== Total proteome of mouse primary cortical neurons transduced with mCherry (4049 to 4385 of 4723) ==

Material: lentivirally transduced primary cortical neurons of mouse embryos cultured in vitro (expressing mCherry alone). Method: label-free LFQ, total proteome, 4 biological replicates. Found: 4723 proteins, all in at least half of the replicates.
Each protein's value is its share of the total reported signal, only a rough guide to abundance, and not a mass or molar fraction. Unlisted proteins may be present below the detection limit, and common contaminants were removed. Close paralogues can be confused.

- Hyaluronan and proteoglycan link protein 1 (Hapln1); 7.9 ppm, found in 3 of 4
- TBC1 domain family, member 22B (Tbc1d22b); 7.9 ppm
- N-chimaerin (Chn1); 7.9 ppm
- Suppressor of tumorigenicity 7 protein (St7); 7.9 ppm
- Potassium/sodium hyperpolarization-activated cyclic nucleotide-gated channel 4 (Hcn4); 7.9 ppm, found in 3 of 4
- Bridge-like lipid transfer protein family member 1 (Bltp1); 7.9 ppm
- Zinc finger MIZ domain-containing protein 2 (Zmiz2); 7.9 ppm, found in 3 of 4
- Gelsolin (Gsn); 7.8 ppm
- Carboxyl-terminal PDZ ligand of neuronal nitric oxide synthase protein (Nos1ap); 7.8 ppm
- E3 ubiquitin-protein ligase ZFP91 (Zfp91); 7.8 ppm
- Endoplasmic reticulum lectin 1 (Erlec1); 7.8 ppm
- WD repeat and SOCS box-containing protein 2 (Wsb2); 7.8 ppm, found in 3 of 4
- SWI/SNF-related matrix-associated actin-dependent regulator of chromatin subfamily A-like protein 1 (Smarcal1); 7.8 ppm
- Adenylate cyclase type 5 (Adcy5/Adcy6); 7.8 ppm
- ARF GTPase-activating protein GIT2 (Git2); 7.8 ppm, found in 3 of 4
- Uridine-cytidine kinase 2 (Uck2); 7.7 ppm
- E3 ubiquitin-protein ligase UBR2 (Ubr2); 7.7 ppm
- T-box brain protein 1 (Tbr1); 7.7 ppm
- mRNA (2'-O-methyladenosine-N(6)-)-methyltransferase (Pcif1); 7.7 ppm
- COX assembly mitochondrial protein homolog (Cmc1); 7.7 ppm
- Membrane-bound glycerophospholipid O-acyltransferase 2 (Mboat2); 7.7 ppm, found in 3 of 4
- Nuclear distribution protein nudE-like 1 (Ndel1); 7.7 ppm
- PEST proteolytic signal-containing nuclear protein (Pcnp); 7.7 ppm, found in 3 of 4
- Peroxisomal ATPase PEX6 (Pex6); 7.7 ppm
- Testis-expressed protein 264 homolog (Tex264); 7.6 ppm
- Divergent protein kinase domain 1B (Dipk1b); 7.6 ppm
- PDZ domain-containing protein 8 (Pdzd8); 7.6 ppm
- tRNA (uracil-5-)-methyltransferase homolog A (Trmt2a); 7.6 ppm, found in 3 of 4
- Kinase suppressor of Ras 2 (Ksr2); 7.6 ppm, found in 3 of 4
- Sodium bicarbonate cotransporter 3 (Slc4a7); 7.6 ppm, found in 3 of 4
- Zinc phosphodiesterase ELAC protein 2 (Elac2); 7.6 ppm
- Mitochondrial import inner membrane translocase subunit Tim8 B (Timm8b); 7.6 ppm
- Protein FRG1 (Frg1); 7.6 ppm
- Protoporphyrinogen oxidase (Ppox); 7.6 ppm
- Phosphatidylserine decarboxylase proenzyme, mitochondrial (Pisd); 7.6 ppm
- DNA-directed RNA polymerase III subunit RPC2 (Polr3b); 7.6 ppm, found in 3 of 4
- Semaphorin-3A (Sema3a); 7.5 ppm, found in 3 of 4
- Nucleoporin Nup37 (Nup37); 7.5 ppm
- DNA polymerase delta subunit 2 (Pold2); 7.5 ppm, found in 3 of 4
- E3 ubiquitin-protein ligase UBR3 (Ubr3); 7.5 ppm
- Small G protein signaling modulator 1 (Sgsm1); 7.5 ppm
- Regucalcin (Rgn); 7.5 ppm
- Proton-coupled zinc antiporter SLC30A1 (Slc30a1); 7.5 ppm
- Tyrosine-protein phosphatase non-receptor type 5 (Ptpn5); 7.5 ppm
- Cohesin subunit SA-2 (Stag2); 7.5 ppm
- Inositol polyphosphate-5-phosphatase A (Inpp5a); 7.5 ppm
- Guanine nucleotide exchange factor DBS (Mcf2l); 7.5 ppm
- Ubiquitin carboxyl-terminal hydrolase CYLD (Cyld); 7.5 ppm
- Small ribosomal subunit protein bS18m (Mrps18c); 7.5 ppm, found in 3 of 4
- Lon protease homolog 2, peroxisomal (Lonp2); 7.5 ppm
- Ribosomal RNA-processing protein 7 homolog A (Rrp7a); 7.5 ppm
- Tubulin beta-6 chain (Tubb6); 7.5 ppm
- RNA 3'-terminal phosphate cyclase-like protein (Rcl1); 7.5 ppm
- Leucine-rich repeat and fibronectin type-III domain-containing protein 5 (Lrfn5); 7.5 ppm, found in 3 of 4
- Regulator of nonsense transcripts 2 (Upf2); 7.5 ppm
- Transmembrane protein 126A (Tmem126a); 7.4 ppm
- Cysteine and glycine-rich protein 1 (Csrp1); 7.4 ppm, found in 3 of 4
- Conserved oligomeric Golgi complex subunit 8 (Cog8); 7.4 ppm, found in 3 of 4
- Ataxin-7-like protein 3B (Atxn7l3b); 7.4 ppm, found in 3 of 4
- Malonate--CoA ligase ACSF3, mitochondrial (Acsf3); 7.4 ppm, found in 3 of 4
- Protein jagunal homolog 1 (Jagn1); 7.4 ppm
- Ephrin-B1 (Efnb1); 7.4 ppm
- Collagen alpha-1(XXVI) chain (Col26a1); 7.4 ppm
- RNA-binding protein 45 (Rbm45); 7.4 ppm
- Kelch-like protein 9 (Klhl9/Klhl13); 7.4 ppm
- Glypican-3 (Gpc3); 7.4 ppm, found in 3 of 4
- Zinc finger CCHC domain-containing protein 17 (Zcchc17); 7.4 ppm
- Signal transducer and activator of transcription 1 (Stat1); 7.4 ppm, found in 3 of 4
- Nucleolar complex protein 4 homolog (Noc4l); 7.3 ppm, found in 3 of 4
- Glycine cleavage system H protein, mitochondrial (Gcsh); 7.3 ppm
- CTD small phosphatase-like protein 2 (Ctdspl2); 7.3 ppm, found in 3 of 4
- AarF domain-containing protein kinase 1 (Adck1); 7.3 ppm, found in 2 of 4
- Protein C10 (Grcc10); 7.3 ppm, found in 3 of 4
- Sorting nexin-15 (Snx15); 7.3 ppm
- F-box/SPRY domain-containing protein 1 (Fbxo45); 7.2 ppm
- Copine-5 (Cpne5); 7.2 ppm, found in 2 of 4
- Nucleolar protein 11 (Nol11); 7.2 ppm
- COMM domain-containing protein 8 (Commd8); 7.2 ppm, found in 3 of 4
- Solute carrier family 35 member F1 (Slc35f1); 7.2 ppm
- Ubiquitin carboxyl-terminal hydrolase 34 (Usp34); 7.2 ppm
- Ganglioside-induced differentiation-associated protein 2 (Gdap2); 7.2 ppm
- Deaminated glutathione amidase (Nit1); 7.2 ppm
- Monocarboxylate transporter 8 (Slc16a2); 7.1 ppm, found in 3 of 4
- Ubiquitin-conjugating enzyme E2 R1 (Cdc34); 7.1 ppm
- F6SCV1; 7.1 ppm, found in 3 of 4
- Zinc finger protein 512B (Zfp512b); 7.1 ppm
- Ubiquinol-cytochrome c reductase complex assembly factor 1 (Uqcc1); 7.1 ppm
- Protein stum homolog (Stum); 7.1 ppm, found in 3 of 4
- CDK5 regulatory subunit-associated protein 3 (Cdk5rap3); 7.1 ppm
- GTPase-activating Rap/Ran-GAP domain-like protein 3 (Garnl3); 7.1 ppm
- Metallophosphoesterase domain-containing protein 1 (Mpped1); 7.1 ppm, found in 3 of 4
- Iron-sulfur cluster assembly factor IBA57, mitochondrial (Iba57); 7.1 ppm, found in 3 of 4
- Acylphosphatase-2 (Acyp2); 7.1 ppm, found in 3 of 4
- Phosducin-like protein 3 (Pdcl3); 7.1 ppm
- Sec1 family domain-containing protein 2 (Scfd2); 7 ppm, found in 3 of 4
- R3H domain-containing protein 2 (R3hdm2); 7 ppm
- Syntaphilin (Snph); 7 ppm
- U4/U6.U5 small nuclear ribonucleoprotein 27 kDa protein (Snrnp27); 7 ppm, found in 3 of 4
- NPC intracellular cholesterol transporter 1 (Npc1); 7 ppm, found in 3 of 4
- Activin receptor type-1 (Acvr1); 7 ppm
- DnaJ homolog subfamily C member 16 (Dnajc16); 7 ppm, found in 3 of 4
- Filamin-B (Flnb); 7 ppm, found in 3 of 4
- Armadillo repeat-containing X-linked protein 2 (Armcx2); 7 ppm, found in 3 of 4
- Beta-secretase 1 (Bace1); 7 ppm
- Unconventional myosin-Vb (Myo5b); 7 ppm
- ATP-dependent RNA helicase DDX25 (Ddx25); 6.9 ppm, found in 3 of 4
- Ceramide synthase 1 (Cers1); 6.9 ppm
- Transmembrane protein 106B (Tmem106b); 6.9 ppm
- Alpha-mannosidase 2C1 (Man2c1); 6.9 ppm
- Palmitoyl-protein thioesterase ABHD10, mitochondrial (Abhd10); 6.9 ppm
- Serum paraoxonase/arylesterase 2 (Pon2); 6.9 ppm, found in 3 of 4
- Protein-serine O-palmitoleoyltransferase porcupine (Porcn); 6.9 ppm
- Cytoskeleton-associated protein 2 (Ckap2); 6.9 ppm
- G-patch domain and KOW motifs-containing protein (Gpkow); 6.8 ppm
- Alpha-galactosidase A (Gla); 6.8 ppm
- Pre-mRNA-processing factor 17 (Cdc40); 6.8 ppm
- SLAIN motif-containing protein 2 (Slain2); 6.8 ppm, found in 3 of 4
- Hyccin (Hycc1); 6.8 ppm
- RAS protein activator like 2 (Rasal2); 6.8 ppm, found in 3 of 4
- Transcription factor Gibbin (Ahdc1); 6.8 ppm
- Disintegrin and metalloproteinase domain-containing protein 23 (Adam23); 6.8 ppm
- Adenylate cyclase type 1 (Adcy1); 6.8 ppm, found in 2 of 4
- Junctophilin-4 (Jph4); 6.8 ppm
- UBX domain-containing protein 7 (Ubxn7); 6.8 ppm, found in 3 of 4
- tRNA-dihydrouridine(20) synthase [NAD(P)+]-like (Dus2); 6.8 ppm, found in 3 of 4
- RING-box protein 2 (Rnf7); 6.8 ppm
- Centromere/kinetochore protein zw10 homolog (Zw10); 6.8 ppm
- Periodic tryptophan protein 1 homolog (Pwp1); 6.7 ppm, found in 3 of 4
- Exosome complex component RRP45 (Exosc9); 6.7 ppm, found in 3 of 4
- Integrator complex subunit 5 (Ints5); 6.7 ppm
- ERO1-like protein alpha (Ero1a); 6.7 ppm, found in 3 of 4
- Proline-rich protein 7 (Prr7); 6.7 ppm, found in 3 of 4
- Kelch repeat and BTB domain-containing protein 2 (Kbtbd2); 6.7 ppm
- Chromosome-associated kinesin KIF4 (Kif4); 6.7 ppm
- Calcium-activated potassium channel subunit alpha-1 (Kcnma1); 6.7 ppm
- Thiopurine S-methyltransferase (Tpmt); 6.7 ppm, found in 3 of 4
- Rab proteins geranylgeranyltransferase component A 1 (Chm); 6.7 ppm
- X-ray repair cross-complementing protein 5 (Xrcc5); 6.6 ppm
- Exosome complex exonuclease RRP42 (Exosc7); 6.6 ppm, found in 3 of 4
- GPI-anchor transamidase component GPAA1 (Gpaa1); 6.6 ppm, found in 3 of 4
- Serine palmitoyltransferase 1 (Sptlc1); 6.6 ppm, found in 3 of 4
- Integrator complex subunit 14 (Ints14); 6.6 ppm
- DnaJ homolog subfamily B member 5 (Dnajb5); 6.6 ppm
- Zinc finger CCCH domain-containing protein 13 (Zc3h13); 6.6 ppm
- General transcription and DNA repair factor IIH helicase subunit XPD (Ercc2); 6.6 ppm
- Large ribosomal subunit protein mL66 (Mrps18a); 6.5 ppm, found in 2 of 4
- Receptor-type tyrosine-protein phosphatase epsilon (Ptpre); 6.5 ppm, found in 3 of 4
- Alpha-ketoglutarate-dependent dioxygenase FTO (Fto); 6.5 ppm
- Coiled-coil-helix-coiled-coil-helix domain-containing protein 2 (Chchd2); 6.5 ppm, found in 2 of 4
- Negative elongation factor A (Nelfa); 6.5 ppm
- Periodic tryptophan protein 2 homolog (Pwp2); 6.5 ppm, found in 3 of 4
- CDC42 small effector protein 2 (Cdc42se2); 6.5 ppm
- Transcription initiation factor TFIID subunit 9B (Taf9b/Taf9); 6.5 ppm
- CTP synthase 2 (Ctps2); 6.5 ppm, found in 2 of 4
- Death-inducer obliterator 1 (Dido1); 6.4 ppm, found in 3 of 4
- F-box-like/WD repeat-containing protein TBL1XR1 (Tbl1xr1); 6.4 ppm, found in 3 of 4
- Intraflagellar transport protein 122 homolog (Ift122); 6.4 ppm, found in 3 of 4
- Protein phosphatase 1 regulatory subunit 14C (Ppp1r14c); 6.4 ppm, found in 3 of 4
- Zyxin (Zyx); 6.4 ppm, found in 2 of 4
- RNA-binding protein 28 (Rbm28); 6.4 ppm, found in 3 of 4
- F-box only protein 10 (Fbxo10); 6.4 ppm
- Protein AF1q (Mllt11); 6.4 ppm, found in 2 of 4
- Cold shock domain-containing protein C2 (Csdc2); 6.4 ppm, found in 3 of 4
- 26S proteasome non-ATPase regulatory subunit 10 (Psmd10); 6.4 ppm
- Endophilin-A3 (Sh3gl3); 6.4 ppm
- Influenza virus NS1A-binding protein homolog (Ivns1abp); 6.4 ppm
- PI-PLC X domain-containing protein 3 (Plcxd3); 6.3 ppm, found in 3 of 4
- Protein Aster-B (Gramd1b); 6.3 ppm
- E3 ubiquitin-protein ligase makorin-2 (Mkrn2); 6.3 ppm, found in 3 of 4
- Zinc finger protein 280C (Znf280c); 6.3 ppm, found in 3 of 4
- Ubiquitin carboxyl-terminal hydrolase (Usp31); 6.3 ppm
- Histone-lysine N-methyltransferase SETDB1 (Setdb1); 6.3 ppm
- Integrator complex subunit 8 (Ints8); 6.3 ppm
- Mex3 RNA binding family member A (Mex3a); 6.3 ppm
- Alpha/beta hydrolase domain-containing protein 17B (Abhd17b); 6.2 ppm, found in 3 of 4
- Lysosomal Pro-X carboxypeptidase (Prcp); 6.2 ppm
- Kelch repeat and BTB domain-containing protein 4 (Kbtbd4); 6.2 ppm, found in 3 of 4
- Cleavage and polyadenylation specificity factor subunit 4 (Cpsf4); 6.2 ppm, found in 2 of 4
- Glutamate decarboxylase 2 (Gad2); 6.2 ppm, found in 2 of 4
- Ribosome-releasing factor 2, mitochondrial (Gfm2); 6.2 ppm
- Mediator of RNA polymerase II transcription subunit 27 (Med27); 6.2 ppm
- RIKEN cDNA 2310061I04 gene (2310061I04Rik); 6.2 ppm, found in 3 of 4
- Stathmin-4 (Stmn4); 6.2 ppm, found in 2 of 4
- Zinc finger CCCH domain-containing protein 11A (Zc3h11a); 6.2 ppm
- Splicing factor, suppressor of white-apricot homolog (Sfswap); 6.2 ppm
- Nucleolar GTP-binding protein 2 (Gnl2); 6.2 ppm
- FK506-binding protein 15 (Fkbp15); 6.2 ppm, found in 3 of 4
- Calcium-binding and coiled-coil domain-containing protein 1 (Calcoco1); 6.2 ppm
- Trimethylguanosine synthase (Tgs1); 6.2 ppm
- Intraflagellar transport protein 27 homolog (Ift27); 6.2 ppm
- Ubiquitin carboxyl-terminal hydrolase 48 (Usp48); 6.2 ppm
- DDB1- and CUL4-associated factor 8 (Dcaf8); 6.1 ppm
- Protein virilizer homolog (Virma); 6.1 ppm
- Lysine-specific demethylase 2A (Kdm2a); 6.1 ppm
- Exostosin-1 (Ext1); 6.1 ppm
- Golgin subfamily A member 7B (GOLGA7B); 6.1 ppm
- Multifunctional procollagen lysine hydroxylase and glycosyltransferase LH3 (Plod3); 6.1 ppm
- Iron-sulfur cluster co-chaperone protein HscB (Hscb); 6.1 ppm, found in 3 of 4
- Zinc finger protein neuro-d4 (Dpf1); 6.1 ppm
- Protein PRRC1 (Prrc1); 6 ppm, found in 3 of 4
- Cytoplasmic tRNA 2-thiolation protein 2 (Ctu2); 6 ppm
- Carnitine O-palmitoyltransferase 2, mitochondrial (Cpt2); 6 ppm
- Ankyrin repeat domain-containing protein 46 (Ankrd46); 6 ppm, found in 2 of 4
- Mothers against decapentaplegic homolog 1 (Smad1/Smad5); 6 ppm
- Cilia- and flagella-associated protein 418 (Cfap418); 6 ppm, found in 3 of 4
- Sialate:O-sulfotransferase 1 (Wscd1); 6 ppm, found in 3 of 4
- Protein FAM210A (Fam210a); 6 ppm
- Metabotropic glutamate receptor 2 (Grm2); 6 ppm
- Ubiquitin carboxyl-terminal hydrolase 32 (Usp32); 6 ppm
- GA-binding protein alpha chain (Gabpa); 6 ppm, found in 3 of 4
- Protocadherin alpha-4 (Pcdha4); 5.9 ppm, found in 3 of 4
- Protocadherin 7 (Pcdh7); 5.9 ppm, found in 3 of 4
- Putative peptidyl-tRNA hydrolase PTRHD1 (Ptrhd1); 5.9 ppm, found in 2 of 4
- ATP-binding cassette sub-family B member 6 (Abcb6); 5.9 ppm, found in 3 of 4
- Transmembrane and coiled-coil domains protein 1 (Tmcc1); 5.9 ppm, found in 2 of 4
- Matrix metalloproteinase-24 (Mmp24); 5.9 ppm, found in 3 of 4
- AP-1 complex subunit sigma-2 (Ap1s2); 5.9 ppm
- Mediator of RNA polymerase II transcription subunit 4 (Med4); 5.9 ppm, found in 3 of 4
- DnaJ homolog subfamily C member 9 (Dnajc9); 5.9 ppm, found in 2 of 4
- Cysteine and glycine-rich protein 2 (Csrp2); 5.9 ppm, found in 3 of 4
- Arginine/serine-rich protein PNISR (Pnisr); 5.8 ppm, found in 3 of 4
- EH domain-containing protein 4 (Ehd4); 5.8 ppm
- GMP reductase 1 (Gmpr); 5.8 ppm, found in 2 of 4
- Oxygen-dependent coproporphyrinogen-III oxidase, mitochondrial (Cpox); 5.8 ppm, found in 3 of 4
- Polypyrimidine tract-binding protein 3 (Ptbp3); 5.8 ppm, found in 2 of 4
- Disks large homolog 5 (Dlg5); 5.8 ppm, found in 3 of 4
- BC035947 protein (BC035947); 5.8 ppm, found in 2 of 4
- mRNA-capping enzyme (Rngtt); 5.8 ppm, found in 3 of 4
- SNARE-associated protein Snapin (Snapin); 5.8 ppm
- Geranylgeranyl transferase type-2 subunit beta (Rabggtb); 5.8 ppm, found in 2 of 4
- Tyrosine-protein phosphatase non-receptor type 2 (Ptpn2); 5.8 ppm, found in 3 of 4
- Integrator complex subunit 10 (Ints10); 5.7 ppm
- tRNA (guanine(27)-N(2))-dimethyltransferase (Trmt1l); 5.7 ppm
- Thioredoxin domain-containing protein 15 (Txndc15); 5.7 ppm, found in 3 of 4
- Target of rapamycin complex subunit LST8 (Mlst8); 5.7 ppm, found in 2 of 4
- Coiled-coil domain-containing protein 92 (Ccdc92); 5.7 ppm, found in 3 of 4
- F7BS72; 5.7 ppm, found in 2 of 4
- Leucine-rich repeat and fibronectin type III domain-containing protein 1 (Lrfn1); 5.7 ppm
- Probable RNA-binding protein 19 (Rbm19); 5.7 ppm
- Serine incorporator 1 (Serinc1); 5.7 ppm, found in 2 of 4
- Protein MAK16 homolog (Mak16); 5.7 ppm, found in 3 of 4
- Oxysterol-binding protein-related protein 10 (Osbpl10); 5.7 ppm
- Beta-1,3-galactosyltransferase 6 (B3galt6); 5.7 ppm
- Transmembrane protein 160 (Tmem160); 5.7 ppm
- Anoctamin-10 (Ano10); 5.7 ppm
- Cytoglobin (Cygb); 5.6 ppm, found in 3 of 4
- (Lyso)-N-acylphosphatidylethanolamine lipase (Abhd4); 5.6 ppm
- Transcriptional adapter 1 (Tada1); 5.6 ppm, found in 3 of 4
- Anaphase-promoting complex subunit 10 (Anapc10); 5.6 ppm, found in 3 of 4
- Ceramide transfer protein (Cert1); 5.6 ppm, found in 3 of 4
- Copine-6 (Cpne6); 5.6 ppm, found in 3 of 4
- Activating signal cointegrator 1 (Trip4); 5.6 ppm, found in 2 of 4
- Transmembrane and coiled-coil domains protein 2 (Tmcc2); 5.6 ppm, found in 3 of 4
- Probable ATP-dependent RNA helicase DDX10 (Ddx10); 5.6 ppm, found in 3 of 4
- Ankyrin repeat and KH domain containing 1 (Ankhd1); 5.6 ppm
- Transgelin-2 (Tagln2); 5.6 ppm, found in 3 of 4
- Nitric oxide-associated protein 1 (Noa1); 5.6 ppm, found in 3 of 4
- Activating signal cointegrator 1 complex subunit 2 (Ascc2); 5.6 ppm
- RNA polymerase II subunit A C-terminal domain phosphatase (Ctdp1); 5.6 ppm
- Thymocyte nuclear protein 1 (Thyn1); 5.5 ppm, found in 3 of 4
- Contactin-associated protein-like 2 (Cntnap2); 5.5 ppm
- Costars family protein ABRACL (Abracl); 5.5 ppm, found in 2 of 4
- ATP synthase mitochondrial F1 complex assembly factor 1 (Atpaf1); 5.5 ppm
- Rho guanine nucleotide exchange factor 1 (Arhgef1); 5.5 ppm, found in 3 of 4
- Charged multivesicular body protein 6 (Chmp6); 5.5 ppm, found in 2 of 4
- Cilia- and flagella-associated protein 36 (Cfap36); 5.5 ppm
- Arginine-hydroxylase NDUFAF5, mitochondrial (Ndufaf5); 5.5 ppm
- Serine/threonine-protein phosphatase 4 regulatory subunit 2 (Ppp4r2); 5.5 ppm
- Dual specificity tyrosine-phosphorylation-regulated kinase 2 (Dyrk2); 5.4 ppm, found in 3 of 4
- bMERB domain-containing protein 1 (Bmerb1); 5.4 ppm
- Nucleoporin NUP35 (Nup35); 5.4 ppm, found in 2 of 4
- Eukaryotic translation initiation factor 4E transporter (Eif4enif1); 5.4 ppm, found in 3 of 4
- HEAT repeat-containing protein 6 (Heatr6); 5.4 ppm, found in 3 of 4
- Dedicator of cytokinesis protein 11 (Dock11); 5.4 ppm
- Cytosolic iron-sulfur assembly component 2B (Ciao2b); 5.4 ppm, found in 2 of 4
- Zinc finger CCCH domain-containing protein 14 (Zc3h14); 5.4 ppm, found in 2 of 4
- BAG family molecular chaperone regulator 1 (Bag1); 5.4 ppm, found in 2 of 4
- Phosphatidylserine synthase 2 (Ptdss2); 5.4 ppm
- Serine/threonine-protein kinase STK11 (Stk11); 5.4 ppm, found in 3 of 4
- Mth938 domain-containing protein (Aamdc); 5.4 ppm, found in 3 of 4
- Kynurenine--oxoglutarate transaminase 3 (Kyat3); 5.4 ppm
- Histone PARylation factor 1 (Hpf1); 5.4 ppm, found in 2 of 4
- Small acidic protein (Smap); 5.4 ppm, found in 2 of 4
- Hexokinase-2 (Hk2); 5.3 ppm, found in 3 of 4
- BTB/POZ domain-containing adapter for CUL3-mediated RhoA degradation protein 3 (Kctd10); 5.3 ppm, found in 3 of 4
- Methionine--tRNA ligase, mitochondrial (Mars2); 5.3 ppm
- Haloacid dehalogenase-like hydrolase domain-containing 5 (Hdhd5); 5.3 ppm, found in 3 of 4
- Xylosyltransferase 1 (Xylt1); 5.3 ppm, found in 3 of 4
- Bisphosphoglycerate mutase (Bpgm); 5.3 ppm
- Leucyl-cystinyl aminopeptidase (Lnpep); 5.3 ppm
- Heparan sulfate glucosamine 3-O-sulfotransferase 1 (Hs3st1); 5.3 ppm, found in 2 of 4
- Protein GPR107 (Gpr107); 5.3 ppm, found in 3 of 4
- Selenoprotein H (Selenoh); 5.2 ppm, found in 3 of 4
- MAU2 chromatid cohesion factor homolog (Mau2); 5.2 ppm
- TNF receptor-associated factor 3 (Traf3); 5.2 ppm, found in 2 of 4
- Stromal cell-derived factor 2-like protein 1 (Sdf2l1); 5.2 ppm, found in 3 of 4
- Cdc42 effector protein 4 (Cdc42ep4); 5.2 ppm, found in 2 of 4
- Ubiquinol-cytochrome c reductase complex assembly factor 2 (Uqcc2); 5.2 ppm, found in 3 of 4
- N-alpha-acetyltransferase 40 (Naa40); 5.2 ppm
- Vacuolar protein sorting 13D (Vps13d); 5.2 ppm
- NAD-dependent protein deacylase sirtuin-5, mitochondrial (Sirt5); 5.2 ppm
- Dyslexia-associated protein KIAA0319-like protein (Kiaa0319l); 5.2 ppm, found in 3 of 4
- Urocanate hydratase (Uroc1); 5.2 ppm
- RalBP1-associated Eps domain-containing protein 2 (Reps2); 5.2 ppm
- Aspartyl/asparaginyl beta-hydroxylase (Asph); 5.2 ppm, found in 2 of 4
- Ppfia1 protein (Ppfia1); 5.2 ppm, found in 2 of 4
- Endoplasmic reticulum metallopeptidase 1 (Ermp1); 5.2 ppm
- Microtubule-associated protein 9 (Map9); 5.2 ppm, found in 2 of 4
- FERRY endosomal RAB5 effector complex subunit 3 (Ferry3); 5.1 ppm
- Cytosolic Fe-S cluster assembly factor NUBP2 (Nubp2); 5.1 ppm
- High affinity cationic amino acid transporter 1 (Slc7a1); 5.1 ppm
- Tectonin beta-propeller repeat containing 2 (Tecpr2); 5.1 ppm, found in 3 of 4
- Phosphatidylglycerophosphatase and protein-tyrosine phosphatase 1 (Ptpmt1); 5.1 ppm, found in 3 of 4
- Solute carrier family 22 member 23 (Slc22a23); 5.1 ppm, found in 3 of 4
- BCAS3 microtubule associated cell migration factor (Bcas3); 5.1 ppm, found in 3 of 4
- Regulator of G-protein signaling 7-binding protein (Rgs7bp); 5.1 ppm, found in 3 of 4
- Protein farnesyltransferase subunit beta (Fntb); 5 ppm, found in 3 of 4
- Intermembrane lipid transfer protein VPS13A (Vps13a); 5 ppm
- Lysine-specific demethylase 4B (Kdm4b); 5 ppm
- Divergent protein kinase domain 2A (Dipk2a); 5 ppm, found in 3 of 4
- Phosphatidylinositol-3,5-bisphosphate 3-phosphatase MTMR3 (Mtmr3/Mtmr4); 5 ppm, found in 3 of 4
- Protein phosphatase 1 regulatory subunit 29 (Elfn2); 5 ppm, found in 3 of 4
- Histone-lysine N-methyltransferase SETD1A (Setd1a); 5 ppm, found in 3 of 4
- Protein OSCP1 (Oscp1); 5 ppm, found in 2 of 4
- XK-related protein 4 (Xkr4); 5 ppm
- Membrane-associated guanylate kinase, WW and PDZ domain-containing protein 3 (Magi3); 5 ppm, found in 3 of 4
- RNA-binding protein 27 (Rbm27); 4.9 ppm, found in 3 of 4
- Peptidyl-glycine alpha-amidating monooxygenase (Pam); 4.9 ppm
- 7SK snRNA methylphosphate capping enzyme (Mepce); 4.9 ppm, found in 2 of 4
- Peflin (Pef1); 4.9 ppm, found in 3 of 4
- Ankyrin repeat and IBR domain-containing protein 1 (Ankib1); 4.9 ppm, found in 3 of 4
- Polyphosphoinositide phosphatase (Fig4); 4.9 ppm
- Zinc finger protein ZPR1 (Zpr1); 4.9 ppm, found in 3 of 4
- Pleckstrin homology domain-containing family A member 6 (Plekha6); 4.9 ppm, found in 3 of 4
- Glycerol-3-phosphate dehydrogenase [NAD(+)], cytoplasmic (Gpd1); 4.9 ppm, found in 3 of 4
- WD repeat-containing protein 20 (Wdr20); 4.9 ppm
- Solute carrier family 35 member E1 (Slc35e1); 4.8 ppm